ATP synthase membrane subunit e (ATP5ME), Chlorocebus sabaeus [A0A0D9RRZ5]

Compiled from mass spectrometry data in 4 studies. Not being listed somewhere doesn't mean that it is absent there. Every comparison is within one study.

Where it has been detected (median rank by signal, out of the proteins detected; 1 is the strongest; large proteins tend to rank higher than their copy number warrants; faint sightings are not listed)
  COS-7 cells	rank 840 of 7900 (1 study)
  Vero E6 cells	rank 1600 of 5100 (2 studies, 820 to 2400)
  Vero E6 cells (Chlorocebus sabaeus with Severe acute respiratory syndrome coronavirus 2)	rank 2500 of 4400 (3 studies, 2000 to 2800)